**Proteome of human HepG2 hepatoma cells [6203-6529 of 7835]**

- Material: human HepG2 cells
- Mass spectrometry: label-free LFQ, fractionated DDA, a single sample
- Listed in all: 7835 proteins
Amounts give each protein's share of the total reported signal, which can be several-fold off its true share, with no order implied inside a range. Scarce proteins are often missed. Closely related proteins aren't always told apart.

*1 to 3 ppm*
gene	protein name
A0A140VJS7	Proteasome subunit beta type-5
A0A2R8Y611	
ABHD18	Protein ABHD18
ABL2	Tyrosine-protein kinase ABL2
ABRAXAS1	BRCA1-A complex subunit Abraxas 1
ACE	Angiotensin-converting enzyme
ADAR	Double-stranded RNA-specific adenosine deaminase
ADCK1	AarF domain-containing protein kinase 1
ADIPOR1	Adiponectin receptor protein 1
AHCYL2	Adenosylhomocysteinase 3
ALKBH6	Probable RNA/DNA demethylase ALKBH6
ANKRD39	Ankyrin repeat domain-containing protein 39
ANKRD40	Ankyrin repeat domain-containing protein 40
APBA3	Amyloid-beta A4 precursor protein-binding family A member 3
APH1A	Gamma-secretase subunit APH-1A
APOBEC3B	DNA dC->dU-editing enzyme APOBEC-3B
ARHGAP21	Rho GTPase-activating protein 21
ARRDC1	Arrestin domain-containing protein 1
ASDURF	ASNSD1 upstream open reading frame protein
ATAD2B	ATPase family AAA domain-containing protein 2B
ATN1	Atrophin-1
ATP8B2	Phospholipid-transporting ATPase ID
AURKB	Aurora kinase B
AXIN2	Axin-2
B4GALT3	Beta-1,4-galactosyltransferase 3
B4GALT4	Beta-1,4-galactosyltransferase 4
BANP	Protein BANP
BAP1	Ubiquitin carboxyl-terminal hydrolase BAP1
BCL2L11	Bcl-2-like protein 11
BDP1	Transcription factor TFIIIB component B'' homolog
BMP2	Bone morphogenetic protein 2
BMP2K	BMP-2-inducible protein kinase
BORCS8	BLOC-1-related complex subunit 8
BRAF	Serine/threonine-protein kinase B-raf
BRCA2	Truncated breast and ovarian cancer susceptibility protein 2
BRPF3	Bromodomain and PHD finger-containing protein 3
C18orf21	UPF0711 protein C18orf21
C1GALT1C1	C1GALT1-specific chaperone 1
C1orf174	UPF0688 protein C1orf174
C5AR1	C5a anaphylatoxin chemotactic receptor 1
C6orf47	Uncharacterized protein C6orf47
CACUL1	CDK2-associated and cullin domain-containing protein 1
CAMSAP2	Calmodulin-regulated spectrin-associated protein 2
CARD9	Caspase recruitment domain-containing protein 9
CASP9	Caspase-9
CAV2	Caveolin-2
CCDC32	Coiled-coil domain-containing protein 32
CCDC88C	Protein Daple
CD320	CD320 antigen
CD7	T-cell antigen CD7
CDC45	Cell division control protein 45 homolog
CDKN1A	Cyclin-dependent kinase inhibitor 1
CDKN2C	Cyclin-dependent kinase 4 inhibitor C
CENPH	Centromere protein H
CENPU	Centromere protein U
CEP128	Centrosomal protein of 128 kDa
CEP44	Centrosomal protein of 44 kDa
CES3	Carboxylesterase 3
CGN	Cingulin
CHAF1A	Chromatin assembly factor 1 subunit A
CHML	Rab proteins geranylgeranyltransferase component A 2
CHPF2	Chondroitin sulfate glucuronyltransferase
CHST3	Carbohydrate sulfotransferase 3
CLEC16A	Protein CLEC16A
CLN3	Battenin
CLTCL1	Clathrin heavy chain 2
CNEP1R1	Nuclear envelope phosphatase-regulatory subunit 1
CNNM2	Metal transporter CNNM2
CNOT4	
CNST	Consortin
CRACD	Capping protein-inhibiting regulator of actin dynamics
CRTC2	CREB-regulated transcription coactivator 2
CYTH1	Cytohesin-1
DFFB	DNA fragmentation factor subunit beta
DGKK	Diacylglycerol kinase kappa
DHRS13	Dehydrogenase/reductase SDR family member 13
DLG3	Disks large homolog 3
DMTF1	Cyclin-D-binding Myb-like transcription factor 1
DNAJC12	DnaJ homolog subfamily C member 12
DOP1B	Protein DOP1B
DSCC1	Sister chromatid cohesion protein DCC1
DTX2	Probable E3 ubiquitin-protein ligase DTX2
ELF2	E74-like factor 2 (Ets domain transcription factor), isoform CRA_b
EMC9	ER membrane protein complex subunit 9
ENOSF1	Mitochondrial enolase superfamily member 1
ERCC8	DNA excision repair protein ERCC-8
EXTL2	Exostosin-like 2
EZH1	Histone-lysine N-methyltransferase EZH1
F7	Coagulation factor VII
FADD	FAS-associated death domain protein
FAM174A	Membrane protein FAM174A
FAM20A	Pseudokinase FAM20A
FAM3A	Protein FAM3A
FAM76B	Protein FAM76B
FANCI	Fanconi anemia group I protein
FASTKD3	FAST kinase domain-containing protein 3, mitochondrial
FBXL19	F-box/LRR-repeat protein 19
FBXL4	F-box/LRR-repeat protein 4
FCHSD1	F-BAR and double SH3 domains protein 1
FEM1B	Protein fem-1 homolog B
FGFR1OP2	FGFR1 oncogene partner 2
FHIP1B	FHF complex subunit HOOK-interacting protein 1B
FHL2	Four and a half LIM domains protein 2
FLCN	Folliculin
FLVCR2	Choline/ethanolamine transporter FLVCR2
GCOM1	DNA-directed RNA polymerase II subunit GRINL1A
GET1	Guided entry of tail-anchored proteins factor 1
GJA1	Gap junction alpha-1 protein
GLMP	Glycosylated lysosomal membrane protein
GMFG	Glia maturation factor gamma
GNPTAB	N-acetylglucosamine-1-phosphotransferase subunits alpha/beta
GORAB	RAB6-interacting golgin
GPAT3	Glycerol-3-phosphate acyltransferase 3
GPATCH2	G patch domain-containing protein 2
GPN2	GPN-loop GTPase 2
GPN3	GPN-loop GTPase 3
GSTCD	Glutathione S-transferase C-terminal domain-containing protein
GTF2H5	General transcription factor IIH subunit 5
GUCD1	Protein GUCD1
H7C0C1	ATP synthase peripheral stalk subunit OSCP, mitochondrial
HAUS8	HAUS augmin-like complex subunit 8
HEL-176	Epididymis luminal protein 176
HEL-S-31	non-specific serine/threonine protein kinase
HHEX	Hematopoietically-expressed homeobox protein HHEX
HOOK2	Protein Hook homolog 2
HPN	Serine protease hepsin
HPS5	BLOC-2 complex member HPS5
HYCC1	Hyccin
IFI35	Interferon-induced 35 kDa protein
IGSF8	Immunoglobulin superfamily member 8
INHBE	Inhibin beta E chain
INPP4A	Inositol polyphosphate-4-phosphatase type I A
INTS8	Integrator complex subunit 8
IQCB1	IQ calmodulin-binding motif-containing protein 1
ISG20	Interferon-stimulated gene 20 kDa protein
ISL2	Insulin gene enhancer protein ISL-2
KAT5	Histone acetyltransferase KAT5
KCNAB2	Voltage-gated potassium channel subunit beta-2
KDM4A	Lysine-specific demethylase 4A
KDM8	Bifunctional peptidase and arginyl-hydroxylase JMJD5
KIF11	Kinesin-like protein KIF11
KIF20B	Kinesin-like protein KIF20B
KIF22	Kinesin-like protein KIF22
KIF7	Kinesin-like protein KIF7
KLHL26	Kelch-like protein 26
KLHL42	Kelch-like protein 42
KLHL7	Kelch-like protein 7
LATS2	Serine/threonine-protein kinase LATS2
LDLRAP1	Low density lipoprotein receptor adapter protein 1
LOXL4	Lysyl oxidase homolog 4
LPCAT4	Lysophospholipid acyltransferase LPCAT4
LPIN1	Phosphatidate phosphatase LPIN1
LYSMD1	LysM and putative peptidoglycan-binding domain-containing protein 1
LZTS3	Leucine zipper putative tumor suppressor 3
MACO1	Macoilin
MAFF	Transcription factor MafF
MAFG	Transcription factor MafG
MAGED4	Melanoma-associated antigen D4
MAU2	MAU2 chromatid cohesion factor homolog
MEF2D	Myocyte-specific enhancer factor 2D
MEIS2	Homeobox protein Meis2
MLLT3	Protein AF-9
MNX1	Motor neuron and pancreas homeobox protein 1
MRM2	rRNA methyltransferase 2, mitochondrial
MTMR10	Myotubularin-related protein 10
N4BP2	Nedd4 binding protein 2
NCOA6	Nuclear receptor coactivator 6
NCS1	Neuronal calcium sensor 1
NDFIP2	NEDD4 family-interacting protein 2
NDOR1	NADPH-dependent diflavin oxidoreductase 1
NDST1	Bifunctional heparan sulfate N-deacetylase/N-sulfotransferase 1
NEU3	Sialidase-3
NFIX	Nuclear factor 1 X-type
NFKBIL1	NF-kappa-B inhibitor-like protein 1
NFYB	Nuclear transcription factor Y subunit beta
NHSL3	NHS-like protein 3
NOCT	Nocturnin
NOMO2/NOMO3	BOS complex subunit NOMO2
NOPCHAP1	NOP protein chaperone 1
NUS1	Dehydrodolichyl diphosphate synthase complex subunit NUS1
OBSCN	Obscurin
OGFOD2	2-oxoglutarate and iron-dependent oxygenase domain-containing protein 2
OSTC	Oligosaccharyltransferase complex subunit OSTC
OTUD5	OTU domain-containing protein 5
PAFAH2	Platelet-activating factor acetylhydrolase 2, cytoplasmic
PAGR1	PAXIP1-associated glutamate-rich protein 1
PAN2	PAN2-PAN3 deadenylation complex catalytic subunit PAN2
PCNT	Pericentrin
PDCL	Phosducin-like protein
PDIA2	Protein disulfide-isomerase A2
PDK2	[Pyruvate dehydrogenase (acetyl-transferring)] kinase isozyme 2, mitochondrial
PGGHG	Protein-glucosylgalactosylhydroxylysine glucosidase
PHACTR2	Phosphatase and actin regulator 2
PHF1	PHD finger protein 1
PIK3CB	Phosphatidylinositol 4,5-bisphosphate 3-kinase catalytic subunit beta isoform
PLA2G6	85/88 kDa calcium-independent phospholipase A2
PLEKHA1	Pleckstrin homology domain-containing family A member 1
PLEKHF2	Pleckstrin homology domain-containing family F member 2
PLEKHM2	Pleckstrin homology domain-containing family M member 2
POLR3G	DNA-directed RNA polymerase III subunit RPC7
POLR3K	DNA-directed RNA polymerase III subunit RPC10
POMGNT2	Protein O-linked-mannose beta-1,4-N-acetylglucosaminyltransferase 2
POMK	Protein O-mannose kinase
POMP	Proteasome maturation protein
POP5	Ribonuclease P/MRP protein subunit POP5
PPP1R13B	Apoptosis-stimulating of p53 protein 1
PPP1R18	Phostensin
PPP1R35	Protein phosphatase 1 regulatory subunit 35
PPP2R2D	Serine/threonine-protein phosphatase 2A 55 kDa regulatory subunit B delta isoform
PRAG1	Inactive tyrosine-protein kinase PRAG1
PRKAA2	5'-AMP-activated protein kinase catalytic subunit alpha-2
PRMT9	Protein arginine N-methyltransferase 9
PRR12	Proline-rich protein 12
PRR15	Proline-rich protein 15
PTCD2	Pentatricopeptide repeat-containing protein 2, mitochondrial
PTPN9	Tyrosine-protein phosphatase non-receptor type 9
PXDC1	PX domain-containing protein 1
PXMP2	Peroxisomal membrane protein 2
Q53G79	Carnitine O-palmitoyltransferase 2, mitochondrial
RASAL2	Ras GTPase-activating protein nGAP
RASSF4	Ras association domain-containing protein 4
RB1CC1	RB1-inducible coiled-coil protein 1
RFXAP	Regulatory factor X-associated protein
RHBDD3	Rhomboid domain-containing protein 3
RHOF	Rho-related GTP-binding protein RhoF
RLIG1	RNA ligase 1
RNF13	E3 ubiquitin-protein ligase RNF13
RNF220	E3 ubiquitin-protein ligase RNF220
RPGR	X-linked retinitis pigmentosa GTPase regulator
RPP14	Ribonuclease P protein subunit p14
RXRA	Retinoic acid receptor RXR-alpha
RYBP	RING1 and YY1-binding protein
SAMD1	Sterile alpha motif domain-containing protein 1
SCAI	Protein SCAI
SCAND1	SCAN domain-containing protein 1
SDSL	Serine dehydratase-like
SEC22A	Vesicle-trafficking protein SEC22a
SERPINA11	Serpin A11
SESN2	Sestrin-2
SETDB1	Histone-lysine N-methyltransferase SETDB1
SH2B1	SH2B adapter protein 1
SHROOM1	Protein Shroom1
SIRT7	NAD-dependent protein deacetylase sirtuin-7
SLC17A5	Sialin
SLC23A2	Solute carrier family 23 member 2
SLC25A36	Solute carrier family 25 member 36
SLC25A42	Mitochondrial coenzyme A transporter SLC25A42
SLC25A44	Solute carrier family 25 member 44
SLC35A2	UDP-galactose translocator
SLC38A7	Sodium-coupled neutral amino acid transporter 7
SLC44A2	Choline transporter-like protein
SLC6A12	Sodium- and chloride-dependent betaine transporter
SMG5	Nonsense-mediated mRNA decay factor SMG5
SMIM26	Small integral membrane protein 26
SMIM7	Small integral membrane protein 7
SNAP47	Synaptosomal-associated protein 47
SNX24	Sorting nexin-24
SOX5	Transcription factor SOX-5
SPC25	Kinetochore protein Spc25
SPIRE1	Protein spire homolog 1
SPP1	Osteopontin
SPTLC3	Serine palmitoyltransferase 3
SPTY2D1	Protein SPT2 homolog
SRD5A3	Polyprenal reductase
SRSF8	Serine/arginine-rich splicing factor 8
STEAP1	STEAP1 protein
STK32C	Serine/threonine-protein kinase 32C
STK35	Serine/threonine-protein kinase 35
SUSD2	Sushi domain-containing protein 2
SV2A	Synaptic vesicle glycoprotein 2A
TAFAZZIN	Tafazzin
TAPT1	Transmembrane anterior posterior transformation protein 1 homolog
TARBP1	tRNA (guanosine(18)-2'-O)-methyltransferase TARBP1
TASP1	Threonine aspartase 1
TBC1D32	Protein broad-minded
TBCK	TBC domain-containing protein kinase-like protein
TCP11L1	T-complex protein 11-like protein 1
TDRD3	Tudor domain-containing protein 3
TEFM	Transcription elongation factor, mitochondrial
TEPSIN	AP-4 complex accessory subunit Tepsin
TGFBR1	TGF-beta receptor type-1
TJP3	Tight junction protein ZO-3
TM7SF2	Delta(14)-sterol reductase TM7SF2
TMEM120B	Transmembrane protein 120B
TMEM161A	Transmembrane protein 161A
TMEM161B	Transmembrane protein 161B
TMEM184C	Transmembrane protein 184C
TMEM237	Transmembrane protein 237
TMEM63A	Mechanosensitive cation channel TMEM63A
TOX3	TOX high mobility group box family member 3
TRAF7	E3 ubiquitin-protein ligase TRAF7
TRAPPC9	Trafficking protein particle complex subunit 9
TRIM13	E3 ubiquitin-protein ligase TRIM13
TRIM41	E3 ubiquitin-protein ligase TRIM41
TRIM5	Tripartite motif-containing protein 5
TRMT2A	tRNA (uracil-5-)-methyltransferase homolog A
TSR2	Pre-rRNA-processing protein TSR2 homolog
TTC3	E3 ubiquitin-protein ligase TTC3
TUBE1	Tubulin epsilon chain
TXNL4B	Thioredoxin-like protein 4B
UBAP1	Ubiquitin-associated protein 1
UBE2G2	Ubiquitin-conjugating enzyme E2 G2
UBE2J2	Ubiquitin-conjugating enzyme E2 J2
UBE2S	Ubiquitin-conjugating enzyme E2 S
UBN2	Ubinuclein-2
URGCP	Up-regulator of cell proliferation
USP42	Ubiquitin carboxyl-terminal hydrolase 42
USP9Y	Ubiquitin carboxyl-terminal hydrolase 9Y
VCPKMT	Protein N-lysine methyltransferase METTL21D
VHL	von Hippel-Lindau disease tumor suppressor
VPS37B	Vacuolar protein sorting-associated protein 37B
WDR41	WD repeat domain 41
WDR45	WD repeat domain phosphoinositide-interacting protein 4
WDR7	WD repeat-containing protein 7
WDR73	Integrator complex assembly factor WDR73
WDSUB1	WD repeat, SAM and U-box domain-containing protein 1
WDTC1	WD and tetratricopeptide repeats protein 1
ZBED6	Zinc finger BED domain-containing protein 6
ZBTB7B	Zinc finger and BTB domain-containing protein 7B
ZBTB9	Zinc finger and BTB domain-containing protein 9
ZCCHC7	Zinc finger CCHC domain-containing protein 7
ZFAND1	AN1-type zinc finger protein 1
ZFAND2B	AN1-type zinc finger protein 2B
ZFYVE1	Zinc finger FYVE domain-containing protein 1
ZNF277	Zinc finger protein 277
ZNF581	Zinc finger protein 581
ZNF691	Zinc finger protein 691